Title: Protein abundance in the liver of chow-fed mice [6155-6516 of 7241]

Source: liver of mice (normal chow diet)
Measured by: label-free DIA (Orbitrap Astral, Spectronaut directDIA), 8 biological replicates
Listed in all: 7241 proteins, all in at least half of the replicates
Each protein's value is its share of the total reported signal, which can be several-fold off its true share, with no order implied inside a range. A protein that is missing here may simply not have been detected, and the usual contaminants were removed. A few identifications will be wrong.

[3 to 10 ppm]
{"symbol": "Aatf", "description": "Protein AATF"}
{"symbol": "Abcg3", "description": "ATP-binding cassette sub-family G member 3"}
{"symbol": "Abhd17c", "description": "Alpha/beta hydrolase domain-containing protein 17C"}
{"symbol": "Abr", "description": "Active breakpoint cluster region-related protein"}
{"symbol": "Abraxas1", "description": "BRCA1-A complex subunit Abraxas 1"}
{"symbol": "Acsm2", "description": "Acyl-coenzyme A synthetase ACSM2, mitochondrial"}
{"symbol": "Adam23", "description": "Disintegrin and metalloproteinase domain-containing protein 23"}
{"symbol": "Adnp", "description": "Activity-dependent neuroprotector homeobox protein"}
{"symbol": "Aida", "description": "Axin interactor, dorsalization-associated protein"}
{"symbol": "Ammecr1l", "description": "AMMECR1-like protein"}
{"symbol": "Ank2", "description": "Ankyrin-2"}
{"symbol": "Ankib1", "description": "Ankyrin repeat and IBR domain-containing protein 1"}
{"symbol": "Ankrd40", "description": "Ankyrin repeat domain-containing protein 40"}
{"symbol": "Ankrd44", "description": "Serine/threonine-protein phosphatase 6 regulatory ankyrin repeat subunit B"}
{"symbol": "Ano6", "description": "Anoctamin-6"}
{"symbol": "Antxr2", "description": "Anthrax toxin receptor 2"}
{"symbol": "Apcs", "description": "Serum amyloid P-component"}
{"symbol": "Arhgap21", "description": "Rho GTPase-activating protein 21"}
{"symbol": "Arhgap26", "description": "Rho GTPase-activating protein 26"}
{"symbol": "Arid2", "description": "AT-rich interactive domain-containing protein 2"}
{"symbol": "Armc6", "description": "Armadillo repeat-containing protein 6"}
{"symbol": "Armc9", "description": "LisH domain-containing protein ARMC9"}
{"symbol": "Armh3", "description": "Armadillo-like helical domain-containing protein 3"}
{"symbol": "Atg16l2", "description": "Protein Atg16l2"}
{"symbol": "Atg4a", "description": "Cysteine protease ATG4A"}
{"symbol": "Atp13a3", "description": "Polyamine-transporting ATPase 13A3"}
{"symbol": "Atp2c1", "description": "Calcium-transporting ATPase type 2C member 1"}
{"symbol": "Atp6ap2", "description": "Renin receptor"}
{"symbol": "Atp7a", "description": "Copper-transporting ATPase 1"}
{"symbol": "Atpsckmt", "description": "ATP synthase subunit C lysine N-methyltransferase"}
{"symbol": "B3GNT2", "description": "N-acetyllactosaminide beta-1,3-N-acetylglucosaminyltransferase 2"}
{"symbol": "Bag2", "description": "BAG family molecular chaperone regulator 2"}
{"symbol": "Bet1l", "description": "BET1-like protein"}
{"symbol": "Bicd2", "description": "Protein bicaudal D homolog 2"}
{"symbol": "Birc2", "description": "Baculoviral IAP repeat-containing protein 2"}
{"symbol": "Bmpr2", "description": "Bone morphogenetic protein receptor type-2"}
{"symbol": "Braf", "description": "Serine/threonine-protein kinase B-raf"}
{"symbol": "Brd4", "description": "Bromodomain-containing protein 4"}
{"symbol": "Brms1", "description": "Breast cancer metastasis-suppressor 1 homolog"}
{"symbol": "C1qc", "description": "Complement C1q subcomponent subunit C"}
{"symbol": "Calhm2", "description": "Calcium homeostasis modulator protein 2"}
{"symbol": "Camk1d", "description": "Calcium/calmodulin-dependent protein kinase type 1D"}
{"symbol": "Ccdc186", "description": "Coiled-coil domain-containing protein 186"}
{"symbol": "Ccdc97", "description": "Coiled-coil domain-containing protein 97"}
{"symbol": "Ccm2", "description": "Cerebral cavernous malformations protein 2 homolog"}
{"symbol": "Cd14", "description": "Monocyte differentiation antigen CD14"}
{"symbol": "Cd180", "description": "CD180 antigen"}
{"symbol": "Cd302", "description": "CD302 antigen"}
{"symbol": "Cd84", "description": "SLAM family member 5"}
{"symbol": "Cdc42bpa", "description": "Serine/threonine-protein kinase MRCK alpha"}
{"symbol": "Cdk17", "description": "Cyclin-dependent kinase 17"}
{"symbol": "Cdk5rap1", "description": "Mitochondrial tRNA methylthiotransferase CDK5RAP1"}
{"symbol": "Cdk8", "description": "Cyclin-dependent kinase 8"}
{"symbol": "Cdkn1b", "description": "Cyclin-dependent kinase inhibitor 1B"}
{"symbol": "Cgrrf1", "description": "Cell growth regulator with RING finger domain protein 1"}
{"symbol": "Cldn2", "description": "Claudin-2"}
{"symbol": "Cnksr3", "description": "Connector enhancer of kinase suppressor of ras 3"}
{"symbol": "Cnn1", "description": "Calponin-1"}
{"symbol": "Cnst", "description": "Consortin"}
{"symbol": "Coa6", "description": "Cytochrome c oxidase assembly factor 6 homolog"}
{"symbol": "Cobl", "description": "Protein cordon-bleu"}
{"symbol": "Colec10", "description": "Collectin-10"}
{"symbol": "Cox11", "description": "Cytochrome c oxidase assembly protein COX11, mitochondrial"}
{"symbol": "Cox16", "description": "Cytochrome c oxidase assembly protein COX16 homolog, mitochondrial"}
{"symbol": "Crlf3", "description": "Cytokine receptor-like factor 3"}
{"symbol": "Csnk1g1", "description": "Casein kinase I isoform gamma-1"}
{"symbol": "Csrp1", "description": "Cysteine and glycine-rich protein 1"}
{"symbol": "Ctdp1", "description": "RNA polymerase II subunit A C-terminal domain phosphatase"}
{"symbol": "Ctrb1", "description": "Chymotrypsinogen B"}
{"symbol": "Cwc25", "description": "Pre-mRNA-splicing factor CWC25 homolog"}
{"symbol": "Cwf19l2", "description": "CWF19-like protein 2"}
{"symbol": "Cyp2r1", "description": "Vitamin D 25-hydroxylase"}
{"symbol": "Cyp46a1", "description": "Cholesterol 24-hydroxylase"}
{"symbol": "Dcp1a", "description": "mRNA-decapping enzyme 1A"}
{"symbol": "Ddx10", "description": "Probable ATP-dependent RNA helicase DDX10"}
{"symbol": "Ddx49", "description": "Probable ATP-dependent RNA helicase DDX49"}
{"symbol": "Ddx52", "description": "Probable ATP-dependent RNA helicase DDX52"}
{"symbol": "Dedd", "description": "Death effector domain-containing protein"}
{"symbol": "Dgkz", "description": "Diacylglycerol kinase zeta"}
{"symbol": "Dhps", "description": "Deoxyhypusine synthase"}
{"symbol": "Dhx33", "description": "ATP-dependent RNA helicase DHX33"}
{"symbol": "Dhx40", "description": "Probable ATP-dependent RNA helicase DHX40"}
{"symbol": "Dlg2", "description": "Disks large homolog 2"}
{"symbol": "Dnajc28", "description": "DnaJ homolog subfamily C member 28"}
{"symbol": "Dock10", "description": "Dedicator of cytokinesis protein 10"}
{"symbol": "Dpy19l3", "description": "Protein C-mannosyl-transferase DPY19L3"}
{"symbol": "Dusp22", "description": "Dual specificity protein phosphatase 22"}
{"symbol": "Ecd", "description": "Protein ecdysoneless homolog"}
{"symbol": "Edrf1", "description": "Erythroid differentiation-related factor 1"}
{"symbol": "Eef1akmt1", "description": "EEF1A lysine methyltransferase 1"}
{"symbol": "Ehmt1", "description": "Histone-lysine N-methyltransferase EHMT1"}
{"symbol": "Eif4e3", "description": "Eukaryotic translation initiation factor 4E type 3"}
{"symbol": "Ell", "description": "RNA polymerase II elongation factor ELL"}
{"symbol": "Enpp2", "description": "Autotaxin"}
{"symbol": "Entpd4", "description": "Ectonucleoside triphosphate diphosphohydrolase 4"}
{"symbol": "Eogt", "description": "EGF domain-specific O-linked N-acetylglucosamine transferase"}
{"symbol": "Epn3", "description": "Epsin-3"}
{"symbol": "Eps8", "description": "Epidermal growth factor receptor kinase substrate 8"}
{"symbol": "Ercc3", "description": "General transcription and DNA repair factor IIH helicase/translocase subunit XPB"}
{"symbol": "Ern1", "description": "Serine/threonine-protein kinase/endoribonuclease IRE1"}
{"symbol": "Exoc3l1", "description": "Exocyst complex component 3-like protein"}
{"symbol": "Exosc1", "description": "Exosome complex component CSL4"}
{"symbol": "Ext2", "description": "Exostosin-2"}
{"symbol": "Fam120b", "description": "Constitutive coactivator of peroxisome proliferator-activated receptor gamma"}
{"symbol": "Fam135a", "description": "Protein FAM135A"}
{"symbol": "Fam13a", "description": "Protein FAM13A"}
{"symbol": "Fam169b", "description": "Protein FAM169B"}
{"symbol": "Fam20c", "description": "Extracellular serine/threonine protein kinase FAM20C"}
{"symbol": "Fas", "description": "Tumor necrosis factor receptor superfamily member 6"}
{"symbol": "Fem1b", "description": "Protein fem-1 homolog B"}
{"symbol": "Fip1l1", "description": "Pre-mRNA 3'-end-processing factor FIP1"}
{"symbol": "Ftsj1", "description": "tRNA (cytidine(32)/guanosine(34)-2'-O)-methyltransferase"}
{"symbol": "Galnt4", "description": "Polypeptide N-acetylgalactosaminyltransferase 4"}
{"symbol": "Gapdhs", "description": "Glyceraldehyde-3-phosphate dehydrogenase, testis-specific"}
{"symbol": "Gatad2b", "description": "Transcriptional repressor p66-beta"}
{"symbol": "Gbp1", "description": "Guanylate-binding protein 1"}
{"symbol": "Gfra1", "description": "GDNF family receptor alpha-1"}
{"symbol": "Glb1l", "description": "Beta-galactosidase-1-like protein"}
{"symbol": "Gm12250", "description": "Interferon-gamma-inducible GTPase 10"}
{"symbol": "Gmeb2", "description": "Glucocorticoid modulatory element-binding protein 2"}
{"symbol": "Gnai1", "description": "Guanine nucleotide-binding protein G(i) subunit alpha-1"}
{"symbol": "Gnl2", "description": "Nucleolar GTP-binding protein 2"}
{"symbol": "Gnptg", "description": "N-acetylglucosamine-1-phosphotransferase subunit gamma"}
{"symbol": "Gpat3", "description": "Glycerol-3-phosphate acyltransferase 3"}
{"symbol": "Gpatch1", "description": "G patch domain-containing protein 1"}
{"symbol": "Gpm6a", "description": "Neuronal membrane glycoprotein M6-a"}
{"symbol": "Gpn2", "description": "GPN-loop GTPase 2"}
{"symbol": "Gpn3", "description": "GPN-loop GTPase 3"}
{"symbol": "Gps2", "description": "G protein pathway suppressor 2"}
{"symbol": "Grk6", "description": "G protein-coupled receptor kinase 6"}
{"symbol": "Gse1", "description": "Genetic suppressor element 1"}
{"symbol": "Gstcd", "description": "Glutathione S-transferase C-terminal domain-containing protein"}
{"symbol": "Gtf3c2", "description": "General transcription factor 3C polypeptide 2"}
{"symbol": "Gtpbp2", "description": "GTP-binding protein 2"}
{"symbol": "Gtpbp6", "description": "Putative GTP-binding protein 6"}
{"symbol": "H2-DMb1", "description": "Class II histocompatibility antigen, M beta 1 chain"}
{"symbol": "Hat1", "description": "Histone acetyltransferase type B catalytic subunit"}
{"symbol": "Hdac11", "description": "Histone deacetylase 11"}
{"symbol": "Hdac3", "description": "Histone deacetylase 3"}
{"symbol": "Hmg20a", "description": "High mobility group protein 20A"}
{"symbol": "Hpgds", "description": "Hematopoietic prostaglandin D synthase"}
{"symbol": "Hs6st1", "description": "Heparan-sulfate 6-O-sulfotransferase 1"}
{"symbol": "Hspa12b", "description": "Heat shock 70 kDa protein 12B"}
{"symbol": "Icam2", "description": "Intercellular adhesion molecule 2"}
{"symbol": "Ifi208", "description": "Interferon-activable protein 208"}
{"symbol": "Ifi27l2b", "description": "Interferon alpha-inducible protein 27-like protein 2B"}
{"symbol": "Ighmbp2", "description": "DNA-binding protein SMUBP-2"}
{"symbol": "Il18", "description": "Interleukin-18"}
{"symbol": "Il4i1", "description": "L-amino-acid oxidase"}
{"symbol": "Impa2", "description": "Inositol monophosphatase 2"}
{"symbol": "Irf2", "description": "Interferon regulatory factor 2"}
{"symbol": "Irf5", "description": "Interferon regulatory factor 5"}
{"symbol": "Irs1", "description": "Insulin receptor substrate 1"}
{"symbol": "Itfg2", "description": "KICSTOR complex protein ITFG2"}
{"symbol": "Itpkc", "description": "Inositol-trisphosphate 3-kinase C"}
{"symbol": "Kat7", "description": "Histone acetyltransferase KAT7"}
{"symbol": "Katnal1", "description": "Katanin p60 ATPase-containing subunit A-like 1"}
{"symbol": "Kctd10", "description": "BTB/POZ domain-containing adapter for CUL3-mediated RhoA degradation protein 3"}
{"symbol": "Kdf1", "description": "Keratinocyte differentiation factor 1"}
{"symbol": "Kdm2a", "description": "Lysine-specific demethylase 2A"}
{"symbol": "Kdm4b", "description": "Lysine-specific demethylase 4B"}
{"symbol": "Kdr", "description": "Vascular endothelial growth factor receptor 2"}
{"symbol": "Kif3a", "description": "Kinesin-like protein KIF3A"}
{"symbol": "Kif3b", "description": "Kinesin-like protein KIF3B"}
{"symbol": "Kifap3", "description": "Kinesin-associated protein 3"}
{"symbol": "Kin", "description": "DNA/RNA-binding protein KIN17"}
{"symbol": "Klb", "description": "Beta-klotho"}
{"symbol": "Klc2", "description": "Kinesin light chain 2"}
{"symbol": "Krit1", "description": "Krev interaction trapped protein 1"}
{"symbol": "Leng8", "description": "Leukocyte receptor cluster member 8 homolog"}
{"symbol": "Limd1", "description": "LIM domain-containing protein 1"}
{"symbol": "Lmod1", "description": "Leiomodin-1"}
{"symbol": "Lpin3", "description": "Phosphatidate phosphatase LPIN3"}
{"symbol": "Lrat", "description": "Lecithin retinol acyltransferase"}
{"symbol": "Lsm5", "description": "U6 snRNA-associated Sm-like protein LSm5"}
{"symbol": "Mad2l1bp", "description": "MAD2L1-binding protein"}
{"symbol": "Man2a2", "description": "Alpha-mannosidase 2x"}
{"symbol": "Map4k3", "description": "Mitogen-activated protein kinase kinase kinase kinase 3"}
{"symbol": "Marf1", "description": "Meiosis regulator and mRNA stability factor 1"}
{"symbol": "Med10", "description": "Mediator of RNA polymerase II transcription subunit 10"}
{"symbol": "Med14", "description": "Mediator of RNA polymerase II transcription subunit 14"}
{"symbol": "Med15", "description": "Mediator of RNA polymerase II transcription subunit 15"}
{"symbol": "Med25", "description": "Mediator of RNA polymerase II transcription subunit 25"}
{"symbol": "Med27", "description": "Mediator of RNA polymerase II transcription subunit 27"}
{"symbol": "Med8", "description": "Mediator of RNA polymerase II transcription subunit 8"}
{"symbol": "Mettl2", "description": "tRNA N(3)-cytidine methyltransferase METTL2"}
{"symbol": "Mettl21A", "description": "Protein N-lysine methyltransferase METTL21A"}
{"symbol": "Mfsd5", "description": "Molybdate-anion transporter"}
{"symbol": "Mgrn1", "description": "E3 ubiquitin-protein ligase MGRN1"}
{"symbol": "Mib2", "description": "E3 ubiquitin-protein ligase MIB2"}
{"symbol": "Micos10", "description": "MICOS complex subunit Mic10"}
{"symbol": "Mief1", "description": "Mitochondrial dynamics protein MID51"}
{"symbol": "Mmachc", "description": "Cyanocobalamin reductase / alkylcobalamin dealkylase"}
{"symbol": "Mmrn2", "description": "Multimerin-2"}
{"symbol": "Mospd1", "description": "Motile sperm domain-containing protein 1"}
{"symbol": "Mpp7", "description": "MAGUK p55 subfamily member 7"}
{"symbol": "Mras", "description": "Ras-related protein M-Ras"}
{"symbol": "Mtrf1l", "description": "Peptide chain release factor 1-like, mitochondrial"}
{"symbol": "Mxra8", "description": "Matrix remodeling-associated protein 8"}
{"symbol": "Myl4", "description": "Myosin light chain 4"}
{"symbol": "Naip2", "description": "Baculoviral IAP repeat-containing protein 1b"}
{"symbol": "Naip6", "description": "Baculoviral IAP repeat-containing protein 1f"}
{"symbol": "Nat9", "description": "Alpha/beta-tubulin-N-acetyltransferase 9"}
{"symbol": "Nbr1", "description": "Next to BRCA1 gene 1 protein"}
{"symbol": "Ncf1", "description": "Neutrophil cytosol factor 1"}
{"symbol": "Nckap1l", "description": "Nck-associated protein 1-like"}
{"symbol": "Ncoa4", "description": "Nuclear receptor coactivator 4"}
{"symbol": "Ncor2", "description": "Nuclear receptor corepressor 2"}
{"symbol": "Ndel1", "description": "Nuclear distribution protein nudE-like 1"}
{"symbol": "Nefm", "description": "Neurofilament medium polypeptide"}
{"symbol": "Nf2", "description": "Merlin"}
{"symbol": "Nfx1", "description": "Transcriptional repressor NF-X1"}
{"symbol": "Nol7", "description": "U3 small nucleolar RNA-associated protein NOL7"}
{"symbol": "Nol8", "description": "Nucleolar protein 8"}
{"symbol": "Nop14", "description": "Nucleolar protein 14"}
{"symbol": "Nos1ap", "description": "Carboxyl-terminal PDZ ligand of neuronal nitric oxide synthase protein"}
{"symbol": "Nos3", "description": "Nitric oxide synthase 3"}
{"symbol": "Npr3", "description": "Atrial natriuretic peptide receptor 3"}
{"symbol": "Nprl3", "description": "GATOR1 complex protein NPRL3"}
{"symbol": "Nr1i3", "description": "Nuclear receptor subfamily 1 group I member 3"}
{"symbol": "Nsun4", "description": "5-cytosine rRNA methyltransferase NSUN4"}
{"symbol": "Nsun5", "description": "28S rRNA (cytosine-C(5))-methyltransferase"}
{"symbol": "Nthl1", "description": "Endonuclease III-like protein 1"}
{"symbol": "Nudt13", "description": "NAD(P)H pyrophosphatase NUDT13, mitochondrial"}
{"symbol": "Nup42", "description": "Nucleoporin NUP42"}
{"symbol": "Nus1", "description": "Dehydrodolichyl diphosphate synthase complex subunit Nus1"}
{"symbol": "Oas1a", "description": "2'-5'-oligoadenylate synthase 1A"}
{"symbol": "Ogfrl1", "description": "Opioid growth factor receptor-like protein 1"}
{"symbol": "Palm", "description": "Paralemmin-1"}
{"symbol": "Pan2", "description": "PAN2-PAN3 deadenylation complex catalytic subunit Pan2"}
{"symbol": "Pdgfrb", "description": "Platelet-derived growth factor receptor beta"}
{"symbol": "Pdlim2", "description": "PDZ and LIM domain protein 2"}
{"symbol": "Pdpr", "description": "Pyruvate dehydrogenase phosphatase regulatory subunit, mitochondrial"}
{"symbol": "Peak1", "description": "Inactive tyrosine-protein kinase PEAK1"}
{"symbol": "Pf4", "description": "Platelet factor 4"}
{"symbol": "Pias2", "description": "E3 SUMO-protein ligase PIAS2"}
{"symbol": "Pigo", "description": "GPI ethanolamine phosphate transferase 3, catalytic subunit"}
{"symbol": "Pkd2", "description": "Polycystin-2"}
{"symbol": "Pla2g4a", "description": "Cytosolic phospholipase A2"}
{"symbol": "Pla2r1", "description": "Secretory phospholipase A2 receptor"}
{"symbol": "Plcd1", "description": "1-phosphatidylinositol 4,5-bisphosphate phosphodiesterase delta-1"}
{"symbol": "Pld1", "description": "Phospholipase D1"}
{"symbol": "Plekha3", "description": "Pleckstrin homology domain-containing family A member 3"}
{"symbol": "Plpp1", "description": "Phospholipid phosphatase 1"}
{"symbol": "Plxna1", "description": "Plexin-A1"}
{"symbol": "Pnlip", "description": "Pancreatic triacylglycerol lipase"}
{"symbol": "Pold1", "description": "DNA polymerase delta catalytic subunit"}
{"symbol": "Pold2", "description": "DNA polymerase delta subunit 2"}
{"symbol": "Polr1b", "description": "DNA-directed RNA polymerase I subunit RPA2"}
{"symbol": "Ppp2r5b", "description": "Serine/threonine-protein phosphatase 2A 56 kDa regulatory subunit beta isoform"}
{"symbol": "Prepl", "description": "Prolyl endopeptidase-like"}
{"symbol": "Prex1", "description": "Phosphatidylinositol 3,4,5-trisphosphate-dependent Rac exchanger 1 protein"}
{"symbol": "Prg4", "description": "Proteoglycan 4"}
{"symbol": "Psat1", "description": "Phosphoserine aminotransferase"}
{"symbol": "Ptprm", "description": "Receptor-type tyrosine-protein phosphatase mu"}
{"symbol": "Q80WR5", "description": "UPF0688 protein C1orf174 homolog"}
{"symbol": "Q8C3W1", "description": "Uncharacterized protein C1orf198 homolog"}
{"symbol": "Q91WD4", "description": "UPF0415 protein C7orf25 homolog"}
{"symbol": "Rab11a", "description": "Ras-related protein Rab-11A"}
{"symbol": "Rab27a", "description": "Ras-related protein Rab-27A"}
{"symbol": "Rab31", "description": "Ras-related protein Rab-31"}
{"symbol": "Ralgps2", "description": "Ras-specific guanine nucleotide-releasing factor RalGPS2"}
{"symbol": "Ranbp6", "description": "Ran-binding protein 6"}
{"symbol": "Rassf6", "description": "Ras association domain-containing protein 6"}
{"symbol": "Rassf8", "description": "Ras association domain-containing protein 8"}
{"symbol": "Rbms2", "description": "RNA-binding motif, single-stranded-interacting protein 2"}
{"symbol": "Rce1", "description": "CAAX prenyl protease 2"}
{"symbol": "Reep4", "description": "Receptor expression-enhancing protein 4"}
{"symbol": "Reep5", "description": "Receptor expression-enhancing protein 5"}
{"symbol": "Rfx1", "description": "MHC class II regulatory factor RFX1"}
{"symbol": "Rgp1", "description": "RAB6A-GEF complex partner protein 2"}
{"symbol": "Ripor1", "description": "Rho family-interacting cell polarization regulator 1"}
{"symbol": "Rnaseh2b", "description": "Ribonuclease H2 subunit B"}
{"symbol": "Rnf135", "description": "E3 ubiquitin-protein ligase RNF135"}
{"symbol": "Rnf141", "description": "RING finger protein 141"}
{"symbol": "RO60", "description": "RNA-binding protein Ro60"}
{"symbol": "Rpf1", "description": "Ribosome production factor 1"}
{"symbol": "Rpp38", "description": "Ribonuclease P protein subunit p38"}
{"symbol": "Rps6kc1", "description": "Ribosomal protein S6 kinase delta-1"}
{"symbol": "Rreb1", "description": "Ras-responsive element-binding protein 1"}
{"symbol": "Rspry1", "description": "RING finger and SPRY domain-containing protein 1"}
{"symbol": "Rsrp1", "description": "Arginine/serine-rich protein 1"}
{"symbol": "Rtf1", "description": "RNA polymerase-associated protein RTF1 homolog"}
{"symbol": "Rtp4", "description": "Receptor-transporting protein 4"}
{"symbol": "Scaf8", "description": "SR-related and CTD-associated factor 8"}
{"symbol": "Scamp5", "description": "Secretory carrier-associated membrane protein 5"}
{"symbol": "Senp3", "description": "Sentrin-specific protease 3"}
{"symbol": "Septin1", "description": "Septin-1"}
{"symbol": "Sergef", "description": "Secretion-regulating guanine nucleotide exchange factor"}
{"symbol": "Setd7", "description": "Histone-lysine N-methyltransferase SETD7"}
{"symbol": "Sfr1", "description": "Swi5-dependent recombination DNA repair protein 1 homolog"}
{"symbol": "Siglec1", "description": "Sialoadhesin"}
{"symbol": "Skap2", "description": "Src kinase-associated phosphoprotein 2"}
{"symbol": "Slc22a21/Slc22a5", "description": "Solute carrier family 22 member 21"}
{"symbol": "Slc25a26", "description": "Mitochondrial S-adenosylmethionine carrier protein"}
{"symbol": "Slc25a28", "description": "Mitoferrin-2"}
{"symbol": "Slc25a30", "description": "Kidney mitochondrial carrier protein 1"}
{"symbol": "Slc27a1", "description": "Long-chain fatty acid transport protein 1"}
{"symbol": "Slc2a3", "description": "Solute carrier family 2, facilitated glucose transporter member 3"}
{"symbol": "Slc37a2", "description": "Glucose-6-phosphate exchanger SLC37A2"}
{"symbol": "Smarcc1", "description": "SWI/SNF complex subunit SMARCC1"}
{"symbol": "Smg6", "description": "Telomerase-binding protein EST1A"}
{"symbol": "Snx21", "description": "Sorting nexin-21"}
{"symbol": "Snx29", "description": "Sorting nexin-29"}
{"symbol": "Spin1", "description": "Spindlin-1"}
{"symbol": "Sppl2b", "description": "Signal peptide peptidase-like 2B"}
{"symbol": "Stk10", "description": "Serine/threonine-protein kinase 10"}
{"symbol": "Stx2", "description": "Syntaxin-2"}
{"symbol": "Syn1", "description": "Synapsin-1"}
{"symbol": "Syn2", "description": "Synapsin-2"}
{"symbol": "Taf6", "description": "Transcription initiation factor TFIID subunit 6"}
{"symbol": "Taf8", "description": "Transcription initiation factor TFIID subunit 8"}
{"symbol": "Tagln3", "description": "Transgelin-3"}
{"symbol": "Tbc1d1", "description": "TBC1 domain family member 1"}
{"symbol": "Tbc1d20", "description": "TBC1 domain family member 20"}
{"symbol": "Tek", "description": "Angiopoietin-1 receptor"}
{"symbol": "Terf2", "description": "Telomeric repeat-binding factor 2"}
{"symbol": "Thy1", "description": "Thy-1 membrane glycoprotein"}
{"symbol": "Tma16", "description": "Translation machinery-associated protein 16"}
{"symbol": "Tmem165", "description": "Putative divalent cation/proton antiporter TMEM165"}
{"symbol": "Tmem175", "description": "Endosomal/lysosomal proton channel TMEM175"}
{"symbol": "Tmem94", "description": "Transmembrane protein 94"}
{"symbol": "Tmsb4x", "description": "Thymosin beta-4"}
{"symbol": "Tmub1", "description": "Transmembrane and ubiquitin-like domain-containing protein 1"}
{"symbol": "Tnfaip1", "description": "BTB/POZ domain-containing adapter for CUL3-mediated RhoA degradation protein 2"}
{"symbol": "Tnk2", "description": "Activated CDC42 kinase 1"}
{"symbol": "Tp53bp1", "description": "TP53-binding protein 1"}
{"symbol": "Traf2", "description": "TNF receptor-associated factor 2"}
{"symbol": "Trappc6a", "description": "Trafficking protein particle complex subunit 6A"}
{"symbol": "Trip6", "description": "Thyroid receptor-interacting protein 6"}
{"symbol": "Trmt44", "description": "Probable tRNA (uracil-O(2)-)-methyltransferase"}
{"symbol": "Trpv2", "description": "Transient receptor potential cation channel subfamily V member 2"}
{"symbol": "Trub2", "description": "Pseudouridylate synthase TRUB2, mitochondrial"}
{"symbol": "Tsen2", "description": "tRNA-splicing endonuclease subunit Sen2"}
{"symbol": "Tsen54", "description": "tRNA-splicing endonuclease subunit Sen54"}
{"symbol": "Ttc27", "description": "Tetratricopeptide repeat protein 27"}
{"symbol": "Ttpal", "description": "Alpha-tocopherol transfer protein-like"}
{"symbol": "Txndc11", "description": "Thioredoxin domain-containing protein 11"}
{"symbol": "Unc13b", "description": "Protein unc-13 homolog B"}
{"symbol": "Uprt", "description": "Uracil phosphoribosyltransferase homolog"}
{"symbol": "Urb1", "description": "Nucleolar pre-ribosomal-associated protein 1"}
{"symbol": "Usp33", "description": "Ubiquitin carboxyl-terminal hydrolase 33"}
{"symbol": "Usp38", "description": "Ubiquitin carboxyl-terminal hydrolase 38"}
{"symbol": "Usp48", "description": "Ubiquitin carboxyl-terminal hydrolase 48"}
{"symbol": "Utp25", "description": "U3 small nucleolar RNA-associated protein 25 homolog"}
{"symbol": "Vamp4", "description": "Vesicle-associated membrane protein 4"}
{"symbol": "Vasn", "description": "Vasorin"}
{"symbol": "Vma12", "description": "Vacuolar ATPase assembly protein VMA12"}
{"symbol": "Vti1a", "description": "Vesicle transport through interaction with t-SNAREs homolog 1A"}
{"symbol": "Whr1", "description": "Winged helix repair factor 1"}
{"symbol": "Wipf3", "description": "WAS/WASL-interacting protein family member 3"}
{"symbol": "Wtap", "description": "Pre-mRNA-splicing regulator WTAP"}
{"symbol": "Xkr9", "description": "XK-related protein 9"}
{"symbol": "Yeats4", "description": "YEATS domain-containing protein 4"}
{"symbol": "Ypel5", "description": "Protein yippee-like 5"}
{"symbol": "Zdhhc5", "description": "Palmitoyltransferase ZDHHC5"}
{"symbol": "Zgpat", "description": "Zinc finger CCCH-type with G patch domain-containing protein"}
{"symbol": "Zmynd11", "description": "Zinc finger MYND domain-containing protein 11"}
{"symbol": "Znf148", "description": "Zinc finger protein 148"}
{"symbol": "Znf512", "description": "Zinc finger protein 512"}
{"symbol": "Znrf2", "description": "E3 ubiquitin-protein ligase ZNRF2"}
{"symbol": "Zscan26", "description": "Zinc finger and SCAN domain-containing protein 26"}